Sus scrofa DNAJC1 – DnaJ heat shock protein family (Hsp40) member C1 [I3L6W6]

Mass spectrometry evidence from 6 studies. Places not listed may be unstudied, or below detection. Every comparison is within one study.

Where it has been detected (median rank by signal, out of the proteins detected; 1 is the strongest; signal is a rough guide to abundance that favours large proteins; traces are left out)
pancreas — #2200 of 6500 (2 studies, 1500 to 2800)
granulosa cells — #1800 of 4300 (1 study)
anterior pituitary cells — #2600 of 6400 (1 study)
liver — #2600 of 5600 (1 study)
pancreatic ductal organoids — #3800 of 8300 (1 study)